== Homo sapiens EXOC7 – Exocyst complex component 7 (entries 1 to 243 of 730) ==

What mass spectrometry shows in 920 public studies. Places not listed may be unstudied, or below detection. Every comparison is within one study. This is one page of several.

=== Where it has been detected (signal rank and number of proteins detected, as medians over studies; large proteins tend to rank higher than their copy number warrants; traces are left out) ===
- endothelial colony forming cells: #320 of 8300 (1 study)
- A549 cells (Homo sapiens with Influenza B virus): #340 of 5300 (1 study)
- synovial membrane: #660 of 7000 (1 study)
- mesangial cells: #670 of 6800 (1 study)
- LM2 cells: #710 of 7400 (1 study)
- 1321N1 cells: #890 of 11000 (1 study)
- TIG-3 cells: #750 of 6700 (1 study)
- MEL202 R625G-DEG cells: #950 of 7900 (1 study)
- nasal mucosa: #680 of 4000 (1 study)
- mammary xenograft tumor (Homo sapiens with Mus musculus): #990 of 8100 (1 study)
- TEX cells: #990 of 6800 (1 study)
- MDA-MB-231-LM2 cells: #900 of 5600 (1 study)
- placenta barrier model: #1000 of 7000 (1 study)
- SCaBER cells: #900 of 5400 (1 study)
- iPSC-derived neuronal cells: #1100 of 7600 (1 study)
- urothelial cells (Homo sapiens with BK polyomavirus): #1100 of 7500 (1 study)
- THP-1 macrophages (Homo sapiens with Vaccinia virus): #1100 of 7200 (1 study)
- A549 cells (Homo sapiens with Simian adenovirus Y25 with Severe acute respiratory syndrome coronavirus 2): #1000 of 6400 (1 study)
- iPSC-derived neural cells: #1200 of 8300 (1 study)
- urothelial cells: #1100 of 7500 (1 study)
- prefrontal cortex: #1200 of 8500 (1 study)
- MRC-5 cells (Homo sapiens with Simian adenovirus Y25 with Severe acute respiratory syndrome coronavirus 2): #1000 of 5900 (1 study)
- MCF7 and T47D cells: #1100 of 7400 (1 study)
- valve interstitial cells: #1200 of 7600 (1 study)
- SK-BR-3 cells: #1000 of 5600 (1 study)
- skin-derived mast cells: #890 of 4100 (1 study)
- kidney tubular epithelial cells: #1300 of 9200 (1 study)
- HaCaT cells (Homo sapiens with Human alphaherpesvirus 1): #1100 of 5800 (1 study)
- hTERT RPE-1 cells: #1200 of 7100 (3 studies, 220 to 2600)
- Ishikawa cells: #1200 of 6800 (1 study)
- SNU-C5 cells (Homo sapiens with Escherichia coli): #1400 of 9100 (1 study)
- ABC-1 cells: #830 of 3300 (1 study)
- SaOS-2 cells: #1200 of 7000 (1 study)
- cultured breast cell line: #1200 of 6900 (1 study)
- organotypic epidermis: #1200 of 6700 (1 study)
- osteoblasts: #1200 of 7100 (1 study)
- HFFF-TERT fibroblasts: #1200 of 6900 (2 studies, 1100 to 1400)
- renal proximal tubular epithelial cells (Homo sapiens with BK polyomavirus): #1300 of 7500 (1 study)
- SNU-C5 cells: #1300 of 8000 (1 study)
- luminal progenitor cells: #1100 of 5800 (1 study)
- dental pulp stem cells: #1000 of 4400 (1 study)
- fibroblasts (Homo sapiens with human cytomegalovirus): #1200 of 6600 (1 study)
- TT cells: #1400 of 8100 (1 study)
- renal proximal tubular epithelial cells: #1300 of 7500 (1 study)
- HFFF-TERT fibroblasts (Homo sapiens with Vaccinia virus): #1300 of 6900 (2 studies, 1200 to 1400)
- GSC456 glioblastoma stem cells: #1300 of 7000 (1 study)
- blood platelets: #900 of 3200 (3 studies, 670 to 1300)
- HEK293 Flp-In cells: #1500 of 8400 (1 study)
- fibroblasts (Homo sapiens with Murine respirovirus): #1400 of 7300 (1 study)
- medulloblastoma tumor: #1500 of 8300 (1 study)
- NALM-6 cells: #1500 of 8100 (1 study)
- ovarian clear cell carcinoma cells: #1300 of 6100 (1 study)
- MRC-5 cells: #1200 of 4700 (2 studies, 960 to 1400)
- cervical squamous cell carcinoma cells: #1300 of 6300 (1 study)
- retinal pigment epithelium: #1400 of 7100 (1 study)
- K029A cells: #1400 of 6600 (1 study)
- bone marrow plasma cells: #1300 of 5900 (1 study)
- T-ALL cells: #1500 of 7500 (1 study)
- lentoid bodies: #1600 of 8700 (1 study)
- HFFF2 cells: #1400 of 6700 (1 study)
- SNU-423 cells: #1400 of 6600 (1 study)
- MDA-MB-468 cells: #1400 of 6200 (4 studies, 780 to 1500)
- cardiac endothelial cells: #1600 of 8400 (1 study)
- A-498 cells: #1500 of 7400 (1 study)
- dermal lymphatic endothelial cells: #1200 of 4600 (1 study)
- iPSC-derived dopaminergic neurons: #1700 of 8800 (1 study)
- LNCaP AI cells: #1500 of 6700 (1 study)
- NCI-H1568 cells: #1500 of 7200 (1 study)
- HCCLM3 cells: #1400 of 5800 (1 study)
- bone marrow stromal stem cells: #1100 of 3700 (1 study)
- D283 Med cells: #1800 of 9600 (1 study)
- MOLT-4 cells: #1400 of 5600 (2 studies)
- cancer-associated fibroblasts: #1500 of 6700 (2 studies, 1200 to 1900)
- CuFi-5 cells: #1100 of 3700 (1 study)
- endothelial cells: #1200 of 4300 (1 study)
- pancreatic neuroendocrine neoplasm: #1600 of 7000 (1 study)
- A549-hACE2 cells: #1600 of 6700 (1 study)
- iPSC-derived midbrain progenitor cells: #1600 of 6700 (1 study)
- blood outgrowth endothelial cells: #1700 of 8300 (1 study)
- RC-K8 cells: #1700 of 7800 (1 study)
- tumor: #1500 of 6200 (1 study)
- ARPE-19 cells: #1600 of 6600 (2 studies, 1100 to 2000)
- coronary artery smooth muscle cells: #1200 of 3600 (2 studies, 1100 to 1200)
- LS180 cells: #2000 of 11000 (1 study)
- T47D cells: #1400 of 5200 (6 studies, 600 to 2600)
- A549-hACE2 cells (Homo sapiens with Severe acute respiratory syndrome coronavirus 2): #1600 of 6700 (1 study)
- kidney endothelial cells: #1800 of 8500 (1 study)
- liver endothelial cells: #1800 of 8400 (1 study)
- SK-MEL-28 cells: #2100 of 11000 (1 study)
- lung endothelial cells: #1800 of 8500 (1 study)
- QBI-293 cells: #1700 of 7000 (1 study)
- dermal microvascular endothelial cells: #1600 of 6700 (2 studies, 840 to 2400)
- 1BR3-hTERT cells: #1700 of 7400 (1 study)
- Hep3B2.1-7 cells: #1600 of 6600 (1 study)
- liver sinusoidal endothelial cells: #1600 of 6800 (1 study)
- HFFF-TERT fibroblasts (Homo sapiens with human cytomegalovirus): #1500 of 5800 (1 study)
- BJ-5ta cells: #1600 of 6400 (1 study)
- hippocampal graft (Homo sapiens with Mus musculus): #1800 of 7600 (1 study)
- medulloblastoma: #1800 of 7700 (2 studies, 1500 to 2100)
- cortical organoids: #1400 of 4900 (4 studies, 900 to 1900)
- T24 cells: #1800 of 7700 (2 studies, 1100 to 2500)
- LX-2 cells: #1700 of 7300 (2 studies, 1100 to 2400)
- iPSC-derived retinal pigment epithelium: #1800 of 7600 (1 study)
- H4 neuroglioma cells: #1200 of 3500 (1 study)
- GAMG cells: #1700 of 7000 (2 studies, 1100 to 2300)
- bronchoalveolar lavage fluid: #1400 of 4600 (1 study)
- iPSC-derived cardioids: #1400 of 4600 (1 study)
- temporal cortex: #1400 of 4800 (2 studies, 1400 to 1500)
- BT-20 cells: #1900 of 8100 (1 study)
- 293T cells (Homo sapiens with Severe acute respiratory syndrome coronavirus 2): #1800 of 7600 (1 study)
- COR-L24 cells: #2000 of 8500 (1 study)
- 293T cells: #1900 of 7600 (1 study)
- brain endothelial cells: #2000 of 8500 (1 study)
- temporal artery: #1400 of 4200 (1 study)
- SW480 and SW620 cells: #1300 of 3700 (1 study)
- white matter: #1500 of 4700 (2 studies, 1100 to 1800)
- bronchial epithelial cells: #1600 of 5500 (1 study)
- HFFF-TERT fibroblasts (Homo sapiens with Human betaherpesvirus 5): #1800 of 7000 (2 studies, 1500 to 2100)
- bronchial epithelial cells (Homo sapiens with Severe acute respiratory syndrome-related coronavirus): #1600 of 5400 (1 study)
- trophoblast stem cells: #1600 of 5200 (2 studies, 890 to 2200)
- skin organoid epidermis: #1800 of 7100 (1 study)
- differentiated neural progenitor cells: #1700 of 5900 (1 study)
- adipose tissue mast cells: #1200 of 3000 (1 study)
- stem cell-derived islets: #1500 of 4700 (1 study)
- IMR-90 cells: #1900 of 7500 (1 study)
- occipital artery: #1400 of 4200 (1 study)
- limbal epithelial stem cells: #1400 of 4100 (1 study)
- CD34+ hematopoietic stem/progenitor cells: #1800 of 7000 (1 study)
- giant cell tumor of bone cells: #1800 of 7000 (1 study)
- embryoid bodies: #1900 of 7200 (1 study)
- KBM-7 cells: #1900 of 7500 (1 study)
- cultured adipocytes: #1700 of 6000 (1 study)
- brain microvascular endothelial cells: #1500 of 4900 (5 studies, 1500 to 2400)
- middle temporal gyrus: #1300 of 3200 (1 study)
- pancreatic tumor: #2000 of 8200 (2 studies, 1700 to 2300)
- iPSC-derived astrocytes (Homo sapiens with JC polyomavirus): #1900 of 7600 (1 study)
- pericytes (Homo sapiens with Severe acute respiratory syndrome coronavirus 2): #1800 of 6500 (1 study)
- Ewing sarcoma cells: #1900 of 7300 (1 study)
- pericytes (Homo sapiens with Human immunodeficiency virus 1 with Severe acute respiratory syndrome coronavirus 2): #1800 of 6500 (1 study)
- NCI-H929 cells: #2100 of 8500 (1 study)
- HFFF2 cells (Homo sapiens with Human betaherpesvirus 5): #1800 of 6800 (1 study)
- bone marrow mesenchymal stem cells: #1700 of 5500 (2 studies, 1600 to 1700)
- foreskin fibroblasts: #1600 of 4900 (2 studies, 1500 to 1600)
- pericytes: #1800 of 6500 (1 study)
- OVCAR-8 cells: #1700 of 6000 (3 studies, 390 to 3200)
- induced neurons: #1800 of 6700 (4 studies, 1500 to 2000)
- hepatic stellate cells: #1800 of 6400 (1 study)
- bronchial epithelial cells (Homo sapiens with Severe acute respiratory syndrome coronavirus 2): #1700 of 5400 (1 study)
- skin mast cells: #1200 of 2900 (1 study)
- U2OS cells: #1700 of 5400 (17 studies, middle half 1300 to 2100)
- aortic endothelial cells: #1800 of 6100 (2 studies, 1700 to 1900)
- pancreatic duct-like organoids: #1700 of 5200 (2 studies, 1300 to 2000)
- HUVEC: #1900 of 6500 (5 studies, 960 to 2300)
- articular chondrocytes: #2000 of 7200 (1 study)
- cancer cell lines: #1900 of 6900 (2 studies, 1800 to 2100)
- Ewing sarcoma xenograft tumors (Homo sapiens with Mus musculus): #1700 of 5600 (1 study)
- MFM223 and MDA-MB-231 cells: #2000 of 6900 (1 study)
- NB1 cells: #2100 of 8300 (2 studies, 1300 to 3000)
- BT-474 cells: #1800 of 5800 (4 studies, 900 to 3200)
- double-positive cells: #1800 of 5800 (1 study)
- hESC-derived organoids: #2000 of 7200 (1 study)
- A549 cells: #1900 of 6400 (23 studies, middle half 1400 to 2400)
- HFF-1 cells (Homo sapiens with Human betaherpesvirus 5): #1700 of 5100 (1 study)
- osteosarcoma cells: #2000 of 7100 (1 study)
- sensorimotor cortex: #1300 of 3200 (1 study)
- KYSE-270 cells: #2200 of 8300 (1 study)
- ERα-CALUX cells: #1600 of 4700 (1 study)
- lung: #1700 of 5300 (6 studies, 1400 to 2000)
- Hs 578T cells: #1800 of 5600 (2 studies, 820 to 2800)
- intestinal epithelial cell monolayers: #1800 of 5500 (1 study)
- SH-SY5Y cells: #2100 of 7500 (12 studies, middle half 1900 to 2400)
- neurons: #1800 of 5800 (1 study)
- lung adenocarcinoma cells: #2000 of 7100 (2 studies, 1500 to 2600)
- HFE145 cells: #1200 of 2400 (1 study)
- neural stem cells: #2200 of 8400 (2 studies, 1800 to 2700)
- synovial fibroblasts: #1900 of 6000 (1 study)
- LS1034 cells: #2200 of 7900 (1 study)
- GP2d cells: #1900 of 6200 (1 study)
- mesenchymal stem cells: #1700 of 4800 (4 studies, 950 to 1800)
- RKO cells: #1800 of 5200 (9 studies, middle half 1500 to 1900)
- Huh7 cells (Homo sapiens with MERS coronavirus): #2000 of 6900 (1 study)
- embryonic stem cells: #2100 of 7200 (5 studies, 1600 to 3400)
- iPSC-derived cardiac cells: #2000 of 6800 (1 study)
- mammary epithelial and breast cancer cell lines: #1600 of 4300 (1 study)
- JJN-3 cells: #2300 of 8400 (1 study)
- cerebral organoids: #2000 of 6500 (6 studies, 750 to 3200)
- BT-549 cells: #1900 of 5900 (4 studies, 950 to 2400)
- cytotrophoblast progenitor cells: #1400 of 2900 (1 study)
- sperm: #1800 of 5000 (4 studies, 1000 to 3200)
- hippocampus: #1600 of 4200 (3 studies, 1200 to 2200)
- fibroblasts: #2100 of 6800 (5 studies, 1300 to 2500)
- iPSC-derived microglia: #2000 of 6500 (3 studies, 1300 to 3300)
- Huh7 cells: #2200 of 7500 (8 studies, middle half 1900 to 2600)
- umbilical vein endothelial cells: #1900 of 5900 (3 studies, 1800 to 2200)
- SKOV3-IP1 cells: #2000 of 6300 (1 study)
- HL-60 cells: #1900 of 5500 (4 studies, 1400 to 2500)
- Purkinje cells: #1500 of 3400 (1 study)
- trophectoderm stem cells: #1400 of 3000 (1 study)
- glioblastoma cells: #2100 of 6800 (4 studies, 1600 to 2800)
- aortic smooth muscle cells: #1800 of 5300 (1 study)
- telencephalic organoids: #1900 of 5900 (1 study)
- iPSC-derived neurons: #2100 of 6800 (6 studies, 1700 to 2500)
- iPSC-derived cardiomyocytes: #2000 of 6100 (6 studies, 1500 to 2900)
- KM12C cells: #2100 of 6800 (1 study)
- anterior lens capsule: #1900 of 5500 (1 study)
- HaCaT cells: #2100 of 7100 (4 studies, 1100 to 2900)
- A549-ACE2 cells: #1900 of 5700 (3 studies, 1900 to 3300)
- brain: #1800 of 5100 (3 studies, 1400 to 2600)
- prostate cancer organoids: #2200 of 7100 (1 study)
- glioblastoma tumor: #1400 of 3100 (1 study)
- MDA-MB-231 cells: #1900 of 5600 (23 studies, middle half 1600 to 2200)
- OECM-1 cells: #2100 of 6700 (1 study)
- skin fibroblasts: #1700 of 4100 (9 studies, middle half 1600 to 1800)
- SW1990 cells: #2200 of 7000 (1 study)
- HFF-1 cells: #1900 of 5400 (3 studies, 1700 to 2100)
- epidermis of skin equivalent: #1600 of 3700 (1 study)
- A673 cells: #2000 of 5900 (2 studies, 2000 to 2100)
- KG-1a cells: #2000 of 6000 (1 study)
- induced pluripotent stem cells: #2300 of 7700 (13 studies, middle half 2100 to 2500)
- KG-1 cells: #2000 of 6000 (1 study)
- glioma stem cells: #2200 of 7000 (3 studies, 1800 to 3200)
- astrocytes (Homo sapiens with Severe acute respiratory syndrome coronavirus 2): #2000 of 5600 (1 study)
- A549 cells (Homo sapiens with Influenza A virus): #2200 of 7100 (4 studies, 1700 to 2800)
- cerebral cortex: #2000 of 5500 (5 studies, 1700 to 2600)
- melanoma: #2300 of 7400 (2 studies, 2000 to 2600)
- KM12SM cells: #2200 of 6700 (1 study)
- monocytes: #1700 of 3900 (1 study)
- urothelial tumoroids: #1600 of 3800 (1 study)
- WI-38 cells: #1300 of 2500 (1 study)
- NCI-H2030 cells: #2000 of 5600 (2 studies, 1800 to 2200)
- low-grade serous ovarian carcinoma cell lines: #2000 of 5500 (1 study)
- MIA PaCa-2 cells: #2100 of 6100 (7 studies, 1200 to 3600)
- KM12 cells: #2000 of 5500 (2 studies, 1300 to 2600)
- Huh1 cells: #2000 of 5900 (2 studies, 2000 to 2100)
- Flp-In T-REx 293 cells: #2400 of 8300 (1 study)
- pleura: #2000 of 5500 (1 study)
- Panc 10.05 cells: #2000 of 5500 (1 study)
- Tig120 fibroblasts: #1600 of 3500 (1 study)
- midbrain organoids: #2100 of 6300 (1 study)
- right atrium: #2000 of 5200 (2 studies, 1700 to 2200)
- NT2 cells: #2100 of 6100 (2 studies, 1100 to 3100)
- stem cell-derived cerebral organoids: #2000 of 5600 (1 study)
- A549-ACE2 cells (Homo sapiens with Severe acute respiratory syndrome coronavirus 2): #2100 of 5700 (3 studies, 2000 to 3400)